Rattus norvegicus Fdft1, Squalene synthase [Q02769]

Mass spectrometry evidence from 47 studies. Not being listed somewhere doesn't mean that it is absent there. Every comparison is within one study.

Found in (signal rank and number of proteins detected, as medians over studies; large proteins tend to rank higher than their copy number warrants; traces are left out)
• R28 cells — no. 340 of 4200 (1 study)
• prostate — no. 1000 of 3900 (1 study)
• cultured neuronal cells — no. 1300 of 6300 (1 study)
• liver — no. 1000 of 3300 (11 studies, middle half 780 to 1300)
• PC12 cells — no. 1200 of 3600 (1 study)
• astrocytes — no. 1300 of 3700 (1 study)
• spinal cord — no. 1700 of 5500 (4 studies, 1400 to 2100)
• trigeminal ganglion — no. 1600 of 4800 (1 study)
• primary hepatocytes — no. 1100 of 2200 (1 study)
• INS-1E cells — no. 2800 of 10000 (1 study)
• oligodendrocyte precursor cells — no. 1600 of 3400 (1 study)
• testis — no. 1600 of 3000 (4 studies, 880 to 2800)
• cardiac fibroblasts — no. 1600 of 2800 (1 study)
• cortical neurons — no. 1900 of 3300 (2 studies, 1300 to 2500)
• cardiomyocytes — no. 1900 of 3000 (1 study)
• frontal cortex — no. 2900 of 5800 (2 studies, 1800 to 3900)
• primitive heart tube — no. 3200 of 7100 (1 study)
• lateral septum — no. 2400 of 3800 (1 study)
• heart primordium — no. 3400 of 7200 (1 study)
• atrial cardiomyocytes — no. 2700 of 4400 (1 study)
• brain — no. 3200 of 5700 (2 studies, 1900 to 4400)
• kidney tubules — no. 3500 of 5900 (1 study)
• hippocampus — no. 4400 of 8500 (2 studies, 3200 to 5600)
• glomerulus — no. 3900 of 6200 (1 study)
• bone marrow mesenchymal stromal cells — no. 4300 of 7300 (1 study)
• neurointermediate lobe of pituitary — no. 4600 of 7000 (1 study)
• kidney — no. 4900 of 7600 (2 studies, 4600 to 5100)

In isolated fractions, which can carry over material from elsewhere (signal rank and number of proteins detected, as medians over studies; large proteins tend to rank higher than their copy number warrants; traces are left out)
• liver, microsomes — no. 330 of 5400 (1 study)
• L6 myoblasts, membranes — no. 770 of 6200 (1 study)
• INS-1E cells, membranes — no. 1500 of 9300 (1 study)

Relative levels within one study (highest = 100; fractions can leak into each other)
• liver 100, testis 39, brain 13, kidney 12, down to lung 9
• fractions of INS-1E cells: membranes 100, whole 44, nucleus 22, cytoplasm 4

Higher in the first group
• bile acid diet (1% w/w, 10 days) vs control diet — colonic epithelial cells isolated from male Wistar Munich rats — 1.5-fold (n=5)
• high-dose disulfiram vs control diet — liver of adult male Sprague-Dawley rats fed a standard diet — 1.9-fold (n=8)
• 24 h after oleic acid vs before treatment — lung tissue of rats — 1.9-fold (n=3)
• Tbx18 transduction vs GFP transduction — neonatal rat ventricular myocytes in culture — 2.1-fold (n=5)

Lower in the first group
• hypoxia-ischemia with placebo vs sham surgery — right brain hemisphere of postnatal day 7 Wistar rat pups — 2.1-fold (n=12)
• thapsigargin 200 nM (16 h) vs untreated — rat INS-1E insulinoma cells — 4.6-fold (n=2)
• thapsigargin 200 nM (24 h) vs untreated — rat INS-1E insulinoma cells — 4.5-fold (n=2)
• 7-day myotubes vs undifferentiated myoblasts — membrane-enriched fraction of rat L6 myoblast cell line differentiated into myotubes — 2.8-fold (n=3)
• ZSF1 obese HFpEF vs WKY control — liver of rats — 1.8-fold (n=5)

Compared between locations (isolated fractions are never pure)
• cytoplasm vs total lysate — Rattus norvegicus INS-1E cells — 16-fold lower (n=3)
• membrane fraction vs total lysate — Rattus norvegicus INS-1E cells — 1.8-fold higher (n=3)
• nucleus vs total lysate — Rattus norvegicus INS-1E cells — 2.1-fold lower (n=3)
• kidney vs liver — Rattus norvegicus — quantified only in liver (n=3)
• liver vs brain — Rattus norvegicus — 7.5-fold higher (n=8, technical repeats)
• testis vs liver, both fresh frozen — Rattus norvegicus — 1.9-fold lower (n=4)
• testis vs kidney — Rattus norvegicus — 2.1-fold higher (n=4)